Compounds identified in orange juice (Citrus sinensis) by untargeted LC-MS/MS

Orange juice was analysed by untargeted liquid chromatography–tandem mass spectrometry in a survey of foods. Compounds were named by matching fragmentation spectra to reference libraries, which names only a fraction of what is present.

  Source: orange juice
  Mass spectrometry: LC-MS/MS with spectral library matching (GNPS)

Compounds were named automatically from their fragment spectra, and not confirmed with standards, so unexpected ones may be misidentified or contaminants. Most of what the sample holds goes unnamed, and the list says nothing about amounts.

6-Demethoxytangeretin; Feruloylputrescine; Imazalil; Isosakuranetin; N-Methyltyramine; Phenylalanine; Scutellarein tetramethyl ether; Tetrahydroharman-3-carboxylic acid; Thiabendazole; Tryptophan; Tyrosine.

Polymethoxylated flavones such as 6-demethoxytangeretin and scutellarein tetramethyl ether are characteristic of citrus peel oils and carry into juice, and isosakuranetin is a citrus flavanone. N-methyltyramine and feruloylputrescine are amines well known from oranges. Imazalil and thiabendazole are fungicides routinely applied to citrus after harvest, so they are residues and not fruit metabolites.